Title: Bacteroides thetaiotaomicron BT_1758 Glucose/galactose transporter

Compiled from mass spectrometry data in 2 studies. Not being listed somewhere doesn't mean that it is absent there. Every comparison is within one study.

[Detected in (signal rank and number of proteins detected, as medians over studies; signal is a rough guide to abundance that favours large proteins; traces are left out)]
* cultured cells — #1300 of 2200 (1 study)

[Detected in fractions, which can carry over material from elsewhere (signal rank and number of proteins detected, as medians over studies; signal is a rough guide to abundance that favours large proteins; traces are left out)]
* cultured cells, membranes — #410 of 3200 (1 study)

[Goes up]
* ppGpp0 in rokA deletion vs rokA deletion alone [whole cells of Bacteroides thetaiotaomicron VPI-5482]: 2.5x (n=5)
* rokA deletion in ppGpp0 background vs ppGpp0 alone [whole cells of Bacteroides thetaiotaomicron VPI-5482]: 1.9x (n=6)

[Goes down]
* BT1221 (G6PDH) deletion vs wild type [whole cells of Bacteroides thetaiotaomicron VPI-5482]: 2.5x (n=6)